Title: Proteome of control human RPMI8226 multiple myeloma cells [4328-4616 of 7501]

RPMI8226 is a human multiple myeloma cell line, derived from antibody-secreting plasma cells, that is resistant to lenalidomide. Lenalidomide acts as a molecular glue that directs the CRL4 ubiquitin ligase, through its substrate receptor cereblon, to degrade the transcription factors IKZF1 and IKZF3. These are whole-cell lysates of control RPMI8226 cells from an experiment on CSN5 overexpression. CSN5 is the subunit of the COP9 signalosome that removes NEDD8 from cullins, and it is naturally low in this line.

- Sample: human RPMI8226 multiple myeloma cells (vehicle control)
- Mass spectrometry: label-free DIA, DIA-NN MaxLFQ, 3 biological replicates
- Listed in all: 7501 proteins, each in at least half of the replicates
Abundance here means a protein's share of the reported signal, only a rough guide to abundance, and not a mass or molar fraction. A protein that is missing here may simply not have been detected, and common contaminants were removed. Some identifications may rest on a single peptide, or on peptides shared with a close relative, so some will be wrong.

4328. PCF11 – Pre-mRNA cleavage complex 2 protein Pcf11 [O94913]  15 ppm
4329. POLE4 – DNA polymerase epsilon subunit 4 [Q9NR33]  15 ppm
4330. MYL6B – Myosin light chain 6B [P14649]  15 ppm
4331. EMC9 – ER membrane protein complex subunit 9 [Q9Y3B6]  15 ppm
4332. TAB1 – TGF-beta-activated kinase 1 and MAP3K7-binding protein 1 [Q15750]  15 ppm
4333. ACSL5 – Long-chain-fatty-acid--CoA ligase 5 [Q9ULC5]  15 ppm
4334. OR10A5 – Olfactory receptor 10A5 [Q9H207]  15 ppm
4335. TSR2 – Pre-rRNA-processing protein TSR2 homolog [Q969E8]  15 ppm
4336. COQ9 – Ubiquinone biosynthesis protein COQ9, mitochondrial [O75208]  15 ppm
4337. PATL1 – Protein PAT1 homolog 1 [Q86TB9]  15 ppm
4338. PRXL2B – Prostamide/prostaglandin F synthase [Q8TBF2]  15 ppm
4339. MAPKAPK3 – MAP kinase-activated protein kinase 3 [Q16644]  15 ppm
4340. MYH11 – Myosin-11 [P35749]  15 ppm
4341. NF2 – Merlin [P35240]  15 ppm
4342. PRCC – Proline-rich protein PRCC [Q92733]  15 ppm
4343. EXOC7 – Exocyst complex component 7 [Q9UPT5]  15 ppm
4344. SLC38A10 – Solute carrier family 38 member 10 [Q9HBR0]  15 ppm
4345. RGS19 – Regulator of G-protein signaling 19 [P49795]  15 ppm
4346. PHKA2 – Phosphorylase b kinase regulatory subunit alpha, liver isoform [P46019]  15 ppm
4347. AGTRAP – Type-1 angiotensin II receptor-associated protein [Q6RW13]  15 ppm
4348. RLIG1 – RNA ligase 1 [Q8N999]  15 ppm
4349. FAM234B – Protein FAM234B [A2RU67]  15 ppm
4350. FLVCR1 – Choline/ethanolamine transporter FLVCR1 [Q9Y5Y0]  15 ppm
4351. NCAPG2 – Condensin-2 complex subunit G2 [Q86XI2]  15 ppm
4352. POLA1 – DNA polymerase alpha catalytic subunit [P09884]  15 ppm
4353. LIMA1 – LIM domain and actin-binding protein 1 [Q9UHB6]  15 ppm
4354. AKAP13 – A-kinase anchor protein 13 [Q12802]  15 ppm
4355. GCAT – 2-amino-3-ketobutyrate coenzyme A ligase, mitochondrial [O75600]  15 ppm
4356. TMC8 – Transmembrane channel-like protein 8 [Q8IU68]  15 ppm
4357. NFYA – Nuclear transcription factor Y subunit alpha [P23511]  15 ppm
4358. GID8 – Glucose-induced degradation protein 8 homolog [Q9NWU2]  15 ppm
4359. HERPUD1 – Homocysteine-responsive endoplasmic reticulum-resident ubiquitin-like domain member 1 protein [Q15011]  15 ppm
4360. CRTC1 – CREB-regulated transcription coactivator 1 [Q6UUV9]  15 ppm
4361. DCUN1D5 – DCN1-like protein 5 [Q9BTE7]  15 ppm
4362. NAF1 – H/ACA ribonucleoprotein complex non-core subunit NAF1 [Q96HR8]  15 ppm
4363. DUSP11 – RNA/RNP complex-1-interacting phosphatase [O75319]  15 ppm
4364. TSPAN13 – Tetraspanin-13 [O95857]  15 ppm
4365. USP19 – Ubiquitin carboxyl-terminal hydrolase 19 [O94966]  15 ppm
4366. ERCC2 – General transcription and DNA repair factor IIH helicase subunit XPD [P18074]  15 ppm
4367. METAP2 – Methionine aminopeptidase 2 [P50579]  15 ppm
4368. PPTC7 – Protein phosphatase PTC7 homolog [Q8NI37]  15 ppm
4369. TM7SF2 – Delta(14)-sterol reductase TM7SF2 [O76062]  15 ppm
4370. TNPO2 – Transportin-2 [O14787]  15 ppm
4371. OTUD7B – OTU domain-containing protein 7B [Q6GQQ9]  15 ppm
4372. NHERF2 – Na(+)/H(+) exchange regulatory cofactor NHE-RF2 [Q15599]  15 ppm
4373. GDE1 – Glycerophosphodiester phosphodiesterase 1 [Q9NZC3]  15 ppm
4374. DNAJB12 – DnaJ homolog subfamily B member 12 [Q9NXW2]  15 ppm
4375. IKBKG – NF-kappa-B essential modulator [Q9Y6K9]  15 ppm
4376. THAP4 – Peroxynitrite isomerase THAP4 [Q8WY91]  15 ppm
4377. MMP15 – Matrix metalloproteinase-15 [P51511]  15 ppm
4378. COG7 – Conserved oligomeric Golgi complex subunit 7 [P83436]  15 ppm
4379. DTL – Denticleless protein homolog [Q9NZJ0]  15 ppm
4380. INTS9 – Integrator complex subunit 9 [Q9NV88]  15 ppm
4381. UBE4B – Ubiquitin conjugation factor E4 B [O95155]  15 ppm
4382. ATG12 – Ubiquitin-like protein ATG12 [O94817]  15 ppm
4383. MAP2K7 – Dual specificity mitogen-activated protein kinase kinase 7 [O14733]  15 ppm
4384. ZNF768 – Zinc finger protein 768 [Q9H5H4]  15 ppm
4385. USE1 – Vesicle transport protein USE1 [Q9NZ43]  15 ppm
4386. LDB1 – LIM domain-binding protein 1 [Q86U70]  15 ppm
4387. TTC21A – Tetratricopeptide repeat protein 21A [Q8NDW8]  15 ppm
4388. GPR108 – Protein GPR108 [Q9NPR9]  15 ppm
4389. DNAJC5 – DnaJ homolog subfamily C member 5 [Q9H3Z4]  15 ppm
4390. NUDT16L1 – Tudor-interacting repair regulator protein [Q9BRJ7]  15 ppm
4391. GTF2E2 – Transcription initiation factor IIE subunit beta [P29084]  15 ppm
4392. SLC4A2 – Anion exchange protein 2 [P04920]  15 ppm
4393. NCDN – Neurochondrin [Q9UBB6]  15 ppm
4394. MED20 – Mediator of RNA polymerase II transcription subunit 20 [Q9H944]  15 ppm
4395. MAP4K2 – Mitogen-activated protein kinase kinase kinase kinase 2 [Q12851]  15 ppm
4396. BLOC1S1 – Biogenesis of lysosome-related organelles complex 1 subunit 1 [P78537]  15 ppm
4397. EEF2KMT – Protein-lysine N-methyltransferase EEF2KMT [Q96G04]  15 ppm
4398. LIPA – Lysosomal acid lipase/cholesteryl ester hydrolase [P38571]  15 ppm
4399. USP34 – Ubiquitin carboxyl-terminal hydrolase 34 [Q70CQ2]  15 ppm
4400. ICAM2 – Intercellular adhesion molecule 2 [P13598]  15 ppm
4401. ZNF22 – Zinc finger protein 22 [P17026]  15 ppm
4402. HDAC6 – Protein deacetylase HDAC6 [Q9UBN7]  15 ppm
4403. CCDC93 – Coiled-coil domain-containing protein 93 [Q567U6]  15 ppm
4404. CEP85 – Centrosomal protein of 85 kDa [Q6P2H3]  15 ppm
4405. PPP1R9B – Neurabin-2 [Q96SB3]  15 ppm
4406. YEATS4 – YEATS domain-containing protein 4 [O95619]  15 ppm
4407. ALG12 – Dol-P-Man:Man(7)GlcNAc(2)-PP-Dol alpha-1,6-mannosyltransferase [Q9BV10]  15 ppm
4408. FAM133B – Protein FAM133B [Q5BKY9]  15 ppm
4409. USF1 – Upstream stimulatory factor 1 [P22415]  15 ppm
4410. TIMMDC1 – Complex I assembly factor TIMMDC1, mitochondrial [Q9NPL8]  15 ppm
4411. TTC19 – Tetratricopeptide repeat protein 19, mitochondrial [Q6DKK2]  15 ppm
4412. AGAP1 – Arf-GAP with GTPase, ANK repeat and PH domain-containing protein 1 [Q9UPQ3]  15 ppm
4413. CD151 – CD151 antigen [P48509]  15 ppm
4414. TTC33 – Tetratricopeptide repeat protein 33 [Q6PID6]  15 ppm
4415. PPL – Periplakin [O60437]  15 ppm
4416. WAPL – Wings apart-like protein homolog [Q7Z5K2]  15 ppm
4417. CNNM3 – Metal transporter CNNM3 [Q8NE01]  15 ppm
4418. RBM19 – Probable RNA-binding protein 19 [Q9Y4C8]  15 ppm
4419. UCKL1 – Uridine-cytidine kinase-like 1 [Q9NWZ5]  14 ppm
4420. NUMB – Protein numb homolog [P49757]  14 ppm
4421. LMBRD1 – Lysosomal cobalamin transport escort protein LMBD1 [Q9NUN5]  14 ppm
4422. UBE2R2 – Ubiquitin-conjugating enzyme E2 R2 [Q712K3]  14 ppm
4423. APOE – Apolipoprotein E [P02649]  14 ppm
4424. TIMM10B – Mitochondrial import inner membrane translocase subunit Tim10 B [Q9Y5J6]  14 ppm
4425. IKBKE – Inhibitor of nuclear factor kappa-B kinase subunit epsilon [Q14164]  14 ppm
4426. FSAF1 – 40S small subunit processome assembly factor 1 [Q8NDD1]  14 ppm
4427. OXSM – 3-oxoacyl-[acyl-carrier-protein] synthase, mitochondrial [Q9NWU1]  14 ppm
4428. INPP5B – Type II inositol 1,4,5-trisphosphate 5-phosphatase [P32019]  14 ppm
4429. COMMD4 – COMM domain-containing protein 4 [Q9H0A8]  14 ppm
4430. COX19 – Cytochrome c oxidase assembly protein COX19 [Q49B96]  14 ppm
4431. CFL2 – Cofilin-2 [Q9Y281]  14 ppm
4432. ERICH1 – Glutamate-rich protein 1 [Q86X53]  14 ppm
4433. OTULIN – Ubiquitin thioesterase otulin [Q96BN8]  14 ppm
4434. TSC22D4 – TSC22 domain family protein 4 [Q9Y3Q8]  14 ppm
4435. TLK1 – Serine/threonine-protein kinase tousled-like 1 [Q9UKI8]  14 ppm
4436. SLC25A32 – Solute carrier family 25 member 32 [Q9H2D1]  14 ppm
4437. C4B – Complement C4-B [P0C0L5]  14 ppm
4438. MECP2 – Methyl-CpG-binding protein 2 [P51608]  14 ppm
4439. CBL – E3 ubiquitin-protein ligase CBL [P22681]  14 ppm
4440. MED17 – Mediator of RNA polymerase II transcription subunit 17 [Q9NVC6]  14 ppm
4441. NFU1 – NFU1 iron-sulfur cluster scaffold homolog, mitochondrial [Q9UMS0]  14 ppm
4442. CNOT6L – CCR4-NOT transcription complex subunit 6-like [Q96LI5]  14 ppm
4443. RRM2B – Ribonucleoside-diphosphate reductase subunit M2 B [Q7LG56]  14 ppm
4444. PPP2R1B – Serine/threonine-protein phosphatase 2A 65 kDa regulatory subunit A beta isoform [P30154]  14 ppm
4445. RALB – Ras-related protein Ral-B [P11234]  14 ppm
4446. PIGO – GPI ethanolamine phosphate transferase 3, catalytic subunit [Q8TEQ8]  14 ppm
4447. NDC80 – Kinetochore protein NDC80 homolog [O14777]  14 ppm
4448. FBXL12 – F-box/LRR-repeat protein 12 [Q9NXK8]  14 ppm
4449. CCNT1 – Cyclin-T1 [O60563]  14 ppm
4450. GRN – Progranulin [P28799]  14 ppm
4451. ZNHIT6 – Box C/D snoRNA protein 1 [Q9NWK9]  14 ppm
4452. TMEM126B – Complex I assembly factor TMEM126B, mitochondrial [Q8IUX1]  14 ppm
4453. LIMD1 – LIM domain-containing protein 1 [Q9UGP4]  14 ppm
4454. CASP1 – Caspase-1 [P29466]  14 ppm
4455. RREB1 – Ras-responsive element-binding protein 1 [Q92766]  14 ppm
4456. STK38 – Serine/threonine-protein kinase 38 [Q15208]  14 ppm
4457. CD44 – CD44 antigen [P16070]  14 ppm
4458. RHBDD2 – Rhomboid domain-containing protein 2 [Q6NTF9]  14 ppm
4459. CLK2 – Dual specificity protein kinase CLK2 [P49760]  14 ppm
4460. BAZ1A – Bromodomain adjacent to zinc finger domain protein 1A [Q9NRL2]  14 ppm
4461. BLK – Tyrosine-protein kinase Blk [P51451]  14 ppm
4462. KLC2 – Kinesin light chain 2 [Q9H0B6]  14 ppm
4463. FANCE – Fanconi anemia group E protein [Q9HB96]  14 ppm
4464. RNF214 – RING finger protein 214 [Q8ND24]  14 ppm
4465. MMAA – Methylmalonic aciduria type A protein, mitochondrial [Q8IVH4]  14 ppm
4466. VPS72 – Vacuolar protein sorting-associated protein 72 homolog [Q15906]  14 ppm
4467. DIPK2A – Divergent protein kinase domain 2A [Q8NDZ4]  14 ppm
4468. BCAS3 – BCAS3 microtubule associated cell migration factor [Q9H6U6]  14 ppm
4469. H6PD – GDH/6PGL endoplasmic bifunctional protein [O95479]  14 ppm
4470. CENPC – Centromere protein C [Q03188]  14 ppm
4471. PLPP2 – Phospholipid phosphatase 2 [O43688]  14 ppm
4472. ARFGAP1 – ADP-ribosylation factor GTPase-activating protein 1 [Q8N6T3]  14 ppm
4473. KIF1B – Kinesin-like protein KIF1B [O60333]  14 ppm
4474. SMG6 – Telomerase-binding protein EST1A [Q86US8]  14 ppm
4475. SPATS2 – Spermatogenesis-associated serine-rich protein 2 [Q86XZ4]  14 ppm
4476. CXXC1 – CXXC-type zinc finger protein 1 [Q9P0U4]  14 ppm
4477. AAK1 – AP2-associated protein kinase 1 [Q2M2I8]  14 ppm
4478. KLHL26 – Kelch-like protein 26 [Q53HC5]  14 ppm
4479. INPPL1 – Phosphatidylinositol 3,4,5-trisphosphate 5-phosphatase 2 [O15357]  14 ppm
4480. ARHGAP10 – Rho GTPase-activating protein 10 [A1A4S6]  14 ppm
4481. SP3 – Transcription factor Sp3 [Q02447]  14 ppm
4482. METTL26 – Methyltransferase-like 26 [Q96S19]  14 ppm
4483. RXRB – Retinoic acid receptor RXR-beta [P28702]  14 ppm
4484. FOXJ3 – Forkhead box protein J3 [Q9UPW0]  14 ppm
4485. THAP11 – THAP domain-containing protein 11 [Q96EK4]  14 ppm
4486. PPP3CC – Serine/threonine-protein phosphatase 2B catalytic subunit gamma isoform [P48454]  14 ppm
4487. C1orf52 – UPF0690 protein C1orf52 [Q8N6N3]  14 ppm
4488. MTX3 – Metaxin-3 [Q5HYI7]  14 ppm
4489. DTWD1 – tRNA-uridine aminocarboxypropyltransferase 1 [Q8N5C7]  14 ppm
4490. HEATR6 – HEAT repeat-containing protein 6 [Q6AI08]  14 ppm
4491. EXOC4 – Exocyst complex component 4 [Q96A65]  14 ppm
4492. MLST8 – Target of rapamycin complex subunit LST8 [Q9BVC4]  14 ppm
4493. SLC67A1 – Solute carrier family 67 member A1 [Q96BI1]  14 ppm
4494. ZNF280C – Zinc finger protein 280C [Q8ND82]  14 ppm
4495. ZNF148 – Zinc finger protein 148 [Q9UQR1]  14 ppm
4496. EHBP1 – EH domain-binding protein 1 [Q8NDI1]  14 ppm
4497. AIM2 – Interferon-inducible protein AIM2 [O14862]  14 ppm
4498. CDK4 – Cyclin-dependent kinase 4 [P11802]  14 ppm
4499. GTF3C6 – General transcription factor 3C polypeptide 6 [Q969F1]  14 ppm
4500. SLC2A6 – Solute carrier family 2, facilitated glucose transporter member 6 [Q9UGQ3]  14 ppm
4501. SRXN1 – Sulfiredoxin-1 [Q9BYN0]  14 ppm
4502. RAB24 – Ras-related protein Rab-24 [Q969Q5]  14 ppm
4503. PGM3 – Phosphoacetylglucosamine mutase [O95394]  14 ppm
4504. ITSN2 – Intersectin-2 [Q9NZM3]  14 ppm
4505. NKAPD1 – Uncharacterized protein NKAPD1 [Q6ZUT1]  14 ppm
4506. FBP2 – Fructose-1,6-bisphosphatase isozyme 2 [O00757]  14 ppm
4507. MTIF3 – Translation initiation factor IF-3, mitochondrial [Q9H2K0]  14 ppm
4508. RNF25 – E3 ubiquitin-protein ligase RNF25 [Q96BH1]  14 ppm
4509. C1GALT1C1 – C1GALT1-specific chaperone 1 [Q96EU7]  14 ppm
4510. ITGB5 – Integrin beta-5 [P18084]  14 ppm
4511. RNF213 – E3 ubiquitin-protein ligase RNF213 [Q63HN8]  14 ppm
4512. EXOC1 – Exocyst complex component 1 [Q9NV70]  14 ppm
4513. CRELD1 – Protein disulfide isomerase CRELD1 [Q96HD1]  14 ppm
4514. ARL5A – ADP-ribosylation factor-like protein 5A [Q9Y689]  14 ppm
4515. GTF2H2/GTF2H2C – General transcription factor IIH subunit 2 [Q13888]  14 ppm
4516. ATG5 – Autophagy protein 5 [Q9H1Y0]  14 ppm
4517. DENND1C – DENN domain-containing protein 1C [Q8IV53]  14 ppm
4518. ALG11 – GDP-Man:Man(3)GlcNAc(2)-PP-Dol alpha-1,2-mannosyltransferase [Q2TAA5]  14 ppm
4519. CTNNA1 – Catenin alpha-1 [P35221]  14 ppm
4520. TAGLN3 – Transgelin-3 [Q9UI15]  14 ppm
4521. GAB1 – GRB2-associated-binding protein 1 [Q13480]  14 ppm
4522. PCGF5 – Polycomb group RING finger protein 5 [Q86SE9]  14 ppm
4523. SEC14L1 – SEC14-like protein 1 [Q92503]  14 ppm
4524. MUL1 – Mitochondrial ubiquitin ligase activator of NFKB 1 [Q969V5]  14 ppm
4525. RECQL5 – ATP-dependent DNA helicase Q5 [O94762]  14 ppm
4526. OXLD1 – Oxidoreductase-like domain-containing protein 1 [Q5BKU9]  14 ppm
4527. RPAP1 – RNA polymerase II-associated protein 1 [Q9BWH6]  14 ppm
4528. RAB23 – Ras-related protein Rab-23 [Q9ULC3]  14 ppm
4529. EMC8 – ER membrane protein complex subunit 8 [O43402]  14 ppm
4530. IFT27 – Intraflagellar transport protein 27 homolog [Q9BW83]  14 ppm
4531. CNOT8 – CCR4-NOT transcription complex subunit 8 [Q9UFF9]  14 ppm
4532. TRIM65 – E3 ubiquitin-protein ligase TRIM65 [Q6PJ69]  14 ppm
4533. SCRIB – Protein scribble homolog [Q14160]  14 ppm
4534. GRAMD4 – GRAM domain-containing protein 4 [Q6IC98]  14 ppm
4535. JADE3 – Protein Jade-3 [Q92613]  14 ppm
4536. PUS7L – Pseudouridylate synthase PUS7L [Q9H0K6]  14 ppm
4537. COA1 – Cytochrome c oxidase assembly factor 1 homolog [Q9GZY4]  14 ppm
4538. GALNT14 – Polypeptide N-acetylgalactosaminyltransferase 14 [Q96FL9]  14 ppm
4539. HJURP – Holliday junction recognition protein [Q8NCD3]  14 ppm
4540. TASOR2 – Protein TASOR 2 [Q5VWN6]  14 ppm
4541. NHLRC3 – NHL repeat-containing protein 3 [Q5JS37]  14 ppm
4542. GGCX – Vitamin K-dependent gamma-carboxylase [P38435]  14 ppm
4543. CBR4 – 3-oxoacyl-[acyl-carrier-protein] reductase [Q8N4T8]  14 ppm
4544. ZBTB7B – Zinc finger and BTB domain-containing protein 7B [O15156]  14 ppm
4545. RBMX2 – RNA-binding motif protein, X-linked 2 [Q9Y388]  14 ppm
4546. POLB – DNA polymerase beta [P06746]  13 ppm
4547. DNTTIP1 – Deoxynucleotidyltransferase terminal-interacting protein 1 [Q9H147]  13 ppm
4548. CEBPB – CCAAT/enhancer-binding protein beta [P17676]  13 ppm
4549. NCOA3 – Nuclear receptor coactivator 3 [Q9Y6Q9]  13 ppm
4550. ARHGAP11A – Rho GTPase-activating protein 11A [Q6P4F7]  13 ppm
4551. SRBD1 – S1 RNA-binding domain-containing protein 1 [Q8N5C6]  13 ppm
4552. PBX1 – Pre-B-cell leukemia transcription factor 1 [P40424]  13 ppm
4553. TRIP12 – E3 ubiquitin-protein ligase TRIP12 [Q14669]  13 ppm
4554. GOLGA4 – Golgin subfamily A member 4 [Q13439]  13 ppm
4555. FOCAD – Focadhesin [Q5VW36]  13 ppm
4556. TMCC3 – Transmembrane and coiled-coil domain protein 3 [Q9ULS5]  13 ppm
4557. TMEM87A – Transmembrane protein 87A [Q8NBN3]  13 ppm
4558. TRAPPC11 – Trafficking protein particle complex subunit 11 [Q7Z392]  13 ppm
4559. USP28 – Ubiquitin carboxyl-terminal hydrolase 28 [Q96RU2]  13 ppm
4560. CSNK1D – Casein kinase I isoform delta [P48730]  13 ppm
4561. NDUFAF6 – NADH dehydrogenase (ubiquinone) complex I, assembly factor 6 [Q330K2]  13 ppm
4562. RAD17 – Cell cycle checkpoint protein RAD17 [O75943]  13 ppm
4563. MTA1 – Metastasis-associated protein MTA1 [Q13330]  13 ppm
4564. RRAS – Ras-related protein R-Ras [P10301]  13 ppm
4565. NEU1 – Sialidase-1 [Q99519]  13 ppm
4566. APEX2 – DNA-(apurinic or apyrimidinic site) endonuclease 2 [Q9UBZ4]  13 ppm
4567. CMTM6 – CKLF-like MARVEL transmembrane domain-containing protein 6 [Q9NX76]  13 ppm
4568. RFXAP – Regulatory factor X-associated protein [O00287]  13 ppm
4569. TOM1L2 – TOM1-like protein 2 [Q6ZVM7]  13 ppm
4570. R3HDM1 – R3H domain-containing protein 1 [Q15032]  13 ppm
4571. EHBP1L1 – EH domain-binding protein 1-like protein 1 [Q8N3D4]  13 ppm
4572. APTX – Aprataxin [Q7Z2E3]  13 ppm
4573. RBCK1 – RanBP-type and C3HC4-type zinc finger-containing protein 1 [Q9BYM8]  13 ppm
4574. NFATC2 – Nuclear factor of activated T-cells, cytoplasmic 2 [Q13469]  13 ppm
4575. USP25 – Ubiquitin carboxyl-terminal hydrolase 25 [Q9UHP3]  13 ppm
4576. TCAF1 – TRPM8 channel-associated factor 1 [Q9Y4C2]  13 ppm
4577. ERCC3 – General transcription and DNA repair factor IIH helicase/translocase subunit XPB [P19447]  13 ppm
4578. ANO10 – Anoctamin-10 [Q9NW15]  13 ppm
4579. SRCAP – Helicase SRCAP [Q6ZRS2]  13 ppm
4580. SLC12A7 – Solute carrier family 12 member 7 [Q9Y666]  13 ppm
4581. RRP36 – Ribosomal RNA processing protein 36 homolog [Q96EU6]  13 ppm
4582. POLR3H – DNA-directed RNA polymerase III subunit RPC8 [Q9Y535]  13 ppm
4583. PDPK1 – 3-phosphoinositide-dependent protein kinase 1 [O15530]  13 ppm
4584. TANC1 – Protein TANC1 [Q9C0D5]  13 ppm
4585. RPP14 – Ribonuclease P protein subunit p14 [O95059]  13 ppm
4586. MCTP1 – Multiple C2 and transmembrane domain-containing protein 1 [Q6DN14]  13 ppm
4587. NOL8 – Nucleolar protein 8 [Q76FK4]  13 ppm
4588. GMEB1 – Glucocorticoid modulatory element-binding protein 1 [Q9Y692]  13 ppm
4589. TOPBP1 – DNA topoisomerase 2-binding protein 1 [Q92547]  13 ppm
4590. STRN3 – Striatin-3 [Q13033]  13 ppm
4591. CSTF2T – Cleavage stimulation factor subunit 2 tau variant [Q9H0L4]  13 ppm
4592. ERI1 – 3'-5' exoribonuclease 1 [Q8IV48]  13 ppm
4593. MCM3AP – Germinal-center associated nuclear protein [O60318]  13 ppm
4594. POP5 – Ribonuclease P/MRP protein subunit POP5 [Q969H6]  13 ppm
4595. NDFIP1 – NEDD4 family-interacting protein 1 [Q9BT67]  13 ppm
4596. ARFRP1 – ADP-ribosylation factor-related protein 1 [Q13795]  13 ppm
4597. TMEM184C – Transmembrane protein 184C [Q9NVA4]  13 ppm
4598. ZNF593 – Zinc finger protein 593 [O00488]  13 ppm
4599. YBEY – Endoribonuclease YbeY [P58557]  13 ppm
4600. HERC5 – E3 ISG15--protein ligase HERC5 [Q9UII4]  13 ppm
4601. ACSF3 – Malonate--CoA ligase ACSF3, mitochondrial [Q4G176]  13 ppm
4602. DMAC2 – Distal membrane-arm assembly complex protein 2 [Q9NW81]  13 ppm
4603. PPP1R18 – Phostensin [Q6NYC8]  13 ppm
4604. COQ6 – Ubiquinone biosynthesis monooxygenase COQ6, mitochondrial [Q9Y2Z9]  13 ppm
4605. VRK2 – Serine/threonine-protein kinase VRK2 [Q86Y07]  13 ppm
4606. SETD1A – Histone-lysine N-methyltransferase SETD1A [O15047]  13 ppm
4607. POLR3K – DNA-directed RNA polymerase III subunit RPC10 [Q9Y2Y1]  13 ppm
4608. IQSEC1 – IQ motif and SEC7 domain-containing protein 1 [Q6DN90]  13 ppm
4609. DMAC1 – Distal membrane-arm assembly complex protein 1 [Q96GE9]  13 ppm
4610. IRAK4 – Interleukin-1 receptor-associated kinase 4 [Q9NWZ3]  13 ppm
4611. BACH1 – Transcription regulator protein BACH1 [O14867]  13 ppm
4612. BCAR1 – Breast cancer anti-estrogen resistance protein 1 [P56945]  13 ppm
4613. GPALPP1 – GPALPP motifs-containing protein 1 [Q8IXQ4]  13 ppm
4614. PPP1R21 – Protein phosphatase 1 regulatory subunit 21 [Q6ZMI0]  13 ppm
4615. FLYWCH1 – FLYWCH-type zinc finger-containing protein 1 [Q4VC44]  13 ppm
4616. RABGEF1 – Rab5 GDP/GTP exchange factor [Q9UJ41]  13 ppm